lpxH (UDP-2,3-diacylglucosamine hydrolase) in Escherichia coli

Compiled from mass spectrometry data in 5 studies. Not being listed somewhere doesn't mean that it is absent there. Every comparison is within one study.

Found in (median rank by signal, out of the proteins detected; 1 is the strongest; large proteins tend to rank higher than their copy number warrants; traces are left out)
- cultured cells [#1500 of 2400 (2 studies, 1200 to 1800)]
- cultured cells (Escherichia coli with Escherichia virus T7) [#1800 of 2700 (1 study)]

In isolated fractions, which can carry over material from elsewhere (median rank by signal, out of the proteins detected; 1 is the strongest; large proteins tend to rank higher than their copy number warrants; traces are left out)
- cultured cells, membrane vesicles, gradient fraction 3 [#400 of 1600 (1 study)]
- cultured cells, membrane vesicles, gradient fraction 4 [#490 of 2000 (1 study)]
- cultured cells, membrane vesicles, gradient fraction 5 [#580 of 2000 (1 study)]

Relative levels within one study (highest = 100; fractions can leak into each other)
- fractions of cultured cells: membrane vesicles, gradient fraction 3 100, membrane vesicles, gradient fraction 4 93, membrane vesicles, gradient fraction 2 84, membrane vesicles, gradient fraction 5 69, down to membrane vesicles 33

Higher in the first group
- 5x rnpA49 amplification vs rnpA49 parent, both at 30 C [Escherichia coli K-12 MG1655 cultures]: 1.5-fold (n=2)
- 5x rnpA49 amplification vs rnpA49 parent, both at 40 C [Escherichia coli K-12 MG1655 cultures]: 2.7-fold (n=2)